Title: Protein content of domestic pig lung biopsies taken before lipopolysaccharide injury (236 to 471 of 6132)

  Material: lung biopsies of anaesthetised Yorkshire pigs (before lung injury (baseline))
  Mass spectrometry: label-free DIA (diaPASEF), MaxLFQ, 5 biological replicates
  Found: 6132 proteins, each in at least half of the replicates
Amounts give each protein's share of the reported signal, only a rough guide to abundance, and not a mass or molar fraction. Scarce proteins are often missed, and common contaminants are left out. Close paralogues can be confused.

Cystatin-B (CSTB): 0.071%; Large ribosomal subunit protein eL18 (RPL18): 0.07%; E1 ubiquitin-activating enzyme (UBA1): 0.07%; Thy-1 cell surface antigen (THY1): 0.07%; Fatty acid binding protein 5 (FABP5): 0.07%; Nucleoside diphosphate kinase B (NME2): 0.07%; 40S ribosomal protein S3a (RPS3A): 0.07%; Tyrosine 3-monooxygenase/tryptophan 5-monooxygenase activation protein beta (YWHAB): 0.069%; Intercellular adhesion molecule 1 (ICAM1): 0.069%; Heterogeneous nuclear ribonucleoproteins C1/C2 isoform X1 (HNRNPC): 0.069%; FUS RNA binding protein (FUS): 0.069%; Vitamin D-binding protein (GC): 0.069%; Non-selective voltage-gated ion channel VDAC2 (VDAC2): 0.068%; Superoxide dismutase [Cu-Zn] (SOD1): 0.068%; Calpain small subunit 1 (CAPNS1): 0.068%; Aldehyde dehydrogenase 1 family member A1 (ALDH1A1): 0.067%; K7GKN3: 0.067%; Chloride intracellular channel protein (CLIC1): 0.066%; small monomeric GTPase (RAP1A): 0.066%; Serine and arginine rich splicing factor 3 (SRSF3): 0.066%.
Transforming growth factor beta induced (TGFBI): 0.066%; Azurocidin (AZU1): 0.065%; Phosphate carrier protein, mitochondrial (SLC25A3): 0.065%; 40S ribosomal protein S7 (RPS7): 0.065%; RNA helicase (DHX9): 0.064%; Creatine kinase M-type (CKM): 0.064%; Actin related protein 2/3 complex subunit 1B (ARPC1B): 0.064%; Fatty acid-binding protein, heart (FABP3): 0.064%; Myosin IC (MYO1C): 0.064%; Ribosomal protein L7 (RPL7): 0.064%; Integrin beta (ITGB1): 0.064%; Ezrin (EZR): 0.064%; Spectrin beta chain (SPTBN1): 0.063%; Fibulin-1 (FBLN1): 0.063%; 60 kDa heat shock protein, mitochondrial (HSPD1): 0.063%; Methanethiol oxidase (SELENBP1): 0.063%; Rho GDP dissociation inhibitor beta (ARHGDIB): 0.063%; Serpin family B member 1 (SERPINB1): 0.062%; Myosin light chain kinase, smooth muscle (MYLK): 0.062%; Glutathione peroxidase (GPX1): 0.062%.
RRM domain-containing protein (HNRNPAB): 0.062%; Serine/threonine-protein phosphatase (PPP1CA): 0.062%; Adenylyl cyclase-associated protein (CAP1): 0.061%; Inter-alpha-trypsin inhibitor heavy chain 1 (ITIH1): 0.061%; Elongation factor 1-gamma (EEF1G): 0.061%; Core histone macro-H2A (MACROH2A1): 0.061%; 40S ribosomal protein S14 (RPS14): 0.061%; Inter-alpha-trypsin inhibitor heavy chain H2 (ITIH2): 0.06%; High mobility group protein B1 (HMGB1): 0.06%; Interleukin enhancer-binding factor 2 (ILF2): 0.06%; Plectin (PLEC): 0.06%; Large ribosomal subunit protein uL14 (RPL23): 0.06%; RNA helicase (EIF4A1): 0.06%; Keratin 7 (KRT7): 0.06%; Peroxiredoxin like 2A (PRXL2A): 0.06%; Indolethylamine N-methyltransferase isoform 1 (INMT): 0.06%; Superoxide dismutase (SOD2): 0.06%; K7GPT9: 0.06%; Small nuclear ribonucleoprotein Sm D3 (SNRPD3): 0.06%; A-kinase anchoring protein 12 (AKAP12): 0.06%.
4-trimethylaminobutyraldehyde dehydrogenase (ALDH9A1): 0.059%; RNA helicase (DDX17): 0.059%; SLA class II histocompatibility antigen, DQ haplotype D alpha chain (P15981): 0.059%; Spliceosome RNA helicase DDX39B (DDX39B): 0.059%; Splicing factor proline and glutamine rich (SFPQ): 0.058%; Macrophage migration inhibitory factor (MIF): 0.058%; Integrin beta-6 (ITGB6): 0.058%; RRM domain-containing protein (HNRNPA3): 0.058%; Rab GDP dissociation inhibitor (GDI1): 0.058%; Caldesmon 1 (CALD1): 0.058%; Plasminogen (PLG): 0.057%; Phosphoglucomutase 5 (PGM5): 0.057%; H1.0 linker histone (H1-0): 0.057%; Tyrosine 3-monooxygenase/tryptophan 5-monooxygenase activation protein theta (YWHAQ): 0.057%; Actin-related protein 2/3 complex subunit 3 (ARPC3): 0.057%; Ribosomal protein L15 (RPL15): 0.057%; Interleukin enhancer binding factor 3 (ILF3): 0.057%; Four and a half LIM domains protein 1 (FHL1): 0.056%; LIM domain containing preferred translocation partner in lipoma (LPP): 0.056%; LIM and SH3 domain protein 1 (LASP1): 0.056%.
40S ribosomal protein S2 (RPS2): 0.055%; Liver carboxylesterase (Q29550): 0.055%; MAL2 proteolipid protein (MAL2): 0.055%; Aspartate aminotransferase, mitochondrial (GOT2): 0.055%; G protein subunit beta 1 (GNB1): 0.055%; Pulmonary surfactant-associated protein C (SFTPC): 0.054%; Cytochrome c oxidase subunit 2 (MT-CO2): 0.054%; Amine oxidase (LOC110256000): 0.054%; A0A286ZXX3: 0.054%; Tensin 1 (TNS1): 0.054%; Calponin (CNN3): 0.054%; Large ribosomal subunit protein uL10 (RPLP0): 0.054%; Endoplasmic reticulum resident protein 29 (ERP29): 0.054%; UBC core domain-containing protein (UBE2NL): 0.054%; Arp2/3 complex 34 kDa subunit (ARPC2): 0.054%; Major vault protein (MVP): 0.053%; Ribosomal protein (RPL10A): 0.053%; FERM domain containing kindlin 2 (FERMT2): 0.053%; Dihydropyrimidinase like 3 (DPYSL3): 0.052%; Glutathione S-transferase omega-1 (GSTO1): 0.052%.
SEC14 like lipid binding 3 (SEC14L3): 0.052%; Fibrillin 1 (FBN1): 0.052%; S-(hydroxymethyl)glutathione dehydrogenase (ADH5): 0.052%; Lactoylglutathione lyase (GLO1): 0.052%; CD44 antigen (CD44): 0.052%; Serpin family B member 9 (SERPINB9): 0.052%; Trifunctional enzyme subunit beta, mitochondrial (HADHB): 0.051%; Signal transducer and activator of transcription (STAT1): 0.051%; Mitogen-activated protein kinase (MAPK3): 0.051%; Polyadenylate-binding protein (PABPC1): 0.051%; Ig-like domain-containing protein (A0A287AJS8): 0.051%; Large ribosomal subunit protein eL34 (RPL34): 0.051%; Antithrombin-III (SERPINC1): 0.051%; Calponin-2 (CNN2): 0.051%; SH3 domain binding glutamate rich protein like (SH3BGRL): 0.051%; Ribosomal protein L26 (RPL26): 0.051%; Tropomyosin alpha-1 chain (TPM1): 0.051%; Erythrocyte membrane protein band 4.1 like 2 (EPB41L2): 0.051%; Heat shock protein 90 alpha family class B member 1 (HSP90AB1): 0.05%; Scaffold protein ILK (ILK): 0.05%.
Heterogeneous nuclear ribonucleoprotein L (HNRNPL): 0.05%; RAB7A, member RAS onco family (RAB7A): 0.05%; Zyxin (ZYX): 0.05%; 40S ribosomal protein S15a (RPS15A): 0.05%; Small ribosomal subunit protein eS28 (RPS28): 0.049%; Dolichyl-diphosphooligosaccharide--protein glycosyltransferase 48 kDa subunit (DDOST): 0.049%; Serpin domain-containing protein (LOC106504547): 0.049%; carbonic anhydrase (CA4): 0.049%; Lamin B1 (LMNB1): 0.049%; Fatty acid synthase (FASN): 0.049%; 60S ribosomal protein L18a (RPL18A): 0.049%; Calnexin (CANX): 0.049%; Serpin domain-containing protein (LOC100153899): 0.049%; Large ribosomal subunit protein eL27 (RPL27): 0.049%; Tenascin C (TNC): 0.048%; Peroxiredoxin 3 (PRDX3): 0.048%; Myosin heavy chain 14 (MYH14): 0.048%; Synaptophysin like 1 (SYPL1): 0.048%; Large ribosomal subunit protein eL6 (RPL6): 0.048%; Proteasome activator complex subunit 1 (PSME1): 0.048%.
PALM2-AKAP2 fusion (PALM2AKAP2): 0.048%; Serpin domain-containing protein (SERPINA3-2): 0.048%; RAB11B, member RAS onco family (RAB11B): 0.048%; 14-3-3 domain-containing protein (YWHAG): 0.048%; RAS like proto-onco B (RALB): 0.047%; Cytochrome c oxidase subunit 5B, mitochondrial (COX5B): 0.047%; Actin-related protein 2/3 complex subunit 5 (ARPC5): 0.047%; Non-POU domain containing octamer binding (NONO): 0.047%; Filamin B (FLNB): 0.047%; Ig-like domain-containing protein (A0A287AFM5): 0.047%; Large ribosomal subunit protein eL14 (RPL14): 0.047%; Alpha-1,4 glucan phosphorylase (PYGL): 0.047%; Aconitate hydratase, mitochondrial (ACO2): 0.047%; Calpain-1 catalytic subunit (CAPN1): 0.047%; F-actin-capping protein subunit alpha-2 (CAPZA2): 0.046%; Glutamate dehydrogenase 1, mitochondrial (GLUD1): 0.046%; Non-selective voltage-gated ion channel VDAC3 (VDAC3): 0.046%; Acyl-CoA-binding protein (DBI): 0.046%; 40S ribosomal protein S13 (RPS13): 0.046%; Nucleophosmin (NPM1): 0.045%.
6-phosphogluconate dehydrogenase, decarboxylating (PGD): 0.045%; RBMX like 1 (RBMXL1): 0.045%; Stress induced phosphoprotein 1 (STIP1): 0.045%; Large ribosomal subunit protein uL16 (RPL10): 0.045%; Chloride intracellular channel protein (CLIC4): 0.045%; Tropomyosin 3 (TPM3): 0.044%; Electron transfer flavoprotein subunit alpha (ETFA): 0.044%; Small ribosomal subunit protein RACK1 (RACK1): 0.044%; Citrate synthase, mitochondrial (CS): 0.044%; Ig-like domain-containing protein (A0A8W4FEL9): 0.044%; SLA class II histocompatibility antigen, DQ haplotype D beta chain (P15983): 0.044%; Cytochrome c oxidase subunit 4 (COX4I1): 0.044%; Dermatopontin (DPT): 0.044%; Resistin (RETN): 0.043%; Protein arginine methyltransferase 3 (PRMT3): 0.043%; High mobility group protein B2 (HMGB2): 0.043%; C-type lectin domain-containing protein (A0A287AEW5): 0.043%; Ig-like domain-containing protein (A0A5G2QXT5): 0.043%; Large ribosomal subunit protein eL30 (RPL30): 0.043%; Plastin 3 (PLS3): 0.043%.
Small ribosomal subunit protein eS12 (RPS12): 0.043%; Membrane-associated progesterone receptor component 1 (PGRMC1): 0.043%; Microtubule-associated protein (MAP4): 0.043%; Matrin 3 (MATR3): 0.043%; Proteasome subunit alpha type (PSMA6): 0.043%; GTPase, IMAP family member 4 (GIMAP4): 0.043%; Fibromodulin (FMOD): 0.043%; Small nuclear ribonucleoprotein E (SNRPE): 0.042%; Heteroous nuclear ribonucleoprotein H1 (HNRNPH1): 0.042%; Large ribosomal subunit protein uL3 (RPL3): 0.042%; Nucleolin (NCL): 0.042%; Heparan sulfate proteoglycan 2 (HSPG2): 0.042%; Amine oxidase (LOC100520329): 0.042%; Laminin subunit gamma 1 (LAMC1): 0.042%; CD74 molecule (CD74): 0.042%; Vacuolar fusion protein MON1 homolog (MON1A): 0.042%; Glycogenin 1 (GYG1): 0.042%; Polypyrimidine tract-binding protein 1 (PTBP1): 0.042%; Ficolin-2 (FCN2): 0.042%; Large ribosomal subunit protein eL22 (RPL22): 0.042%.
ubiquitinyl hydrolase 1 (USP5): 0.041%; Inter-alpha-trypsin inhibitor heavy chain 4 (ITIH4): 0.041%; dimethylargininase (DDAH2): 0.041%; Coactosin like F-actin binding protein 1 (COTL1): 0.041%; Sulfide quinone oxidoreductase (SQOR): 0.041%; Stomatin (STOM): 0.041%; Tubulin polymerization promoting protein family member 3 (TPPP3): 0.041%; Periaxin (PRX): 0.041%; Catenin delta 1 (CTNND1): 0.041%; Plasma protease C1 inhibitor (SERPING1): 0.041%; G protein-coupled receptor class C group 5 member A (GPRC5A): 0.041%; Adenylate kinase isoenzyme 1 (AK1): 0.041%; Catechol O-methyltransferase (COMT): 0.041%; cAMP-dependent protein kinase catalytic subunit alpha (PRKACA): 0.04%; NPC intracellular cholesterol transporter 2 (NPC2): 0.04%; Microsomal glutathione S-transferase 1 (MGST1): 0.04%; 60S ribosomal protein L12 (RPL12): 0.04%; EWS RNA binding protein 1 (EWSR1): 0.04%; Prohibitin (PHB2): 0.04%; Ig-like domain-containing protein (A0A286ZUL8): 0.04%.
Large ribosomal subunit protein uL2 (RPL8): 0.04%; 26S proteasome regulatory subunit 6A (PSMC3): 0.04%; Phosphoglucomutase 2 (PGM2): 0.04%; Beta-2-microglobulin (B2M): 0.04%; Small ribosomal subunit protein eS21 (RPS21): 0.04%; Catenin alpha-1 (CTNNA1): 0.039%; tRNA (guanine(10)-N2)-methyltransferase homolog (TRMT11): 0.039%; Glucose-6-phosphate 1-dehydrogenase (G6PD): 0.039%; creatine kinase (CKB): 0.039%; Hydroxyacyl-coenzyme A dehydrogenase, mitochondrial (HADH): 0.039%; Transmembrane emp24 domain-containing protein 10 (TMED10): 0.039%; Proteasome subunit alpha type (PSMA7): 0.039%; 40S ribosomal protein S8 (RPS8): 0.039%; Galectin (LGALS3): 0.039%; Annexin (ANXA11): 0.039%; Coronin (CORO1B): 0.039%.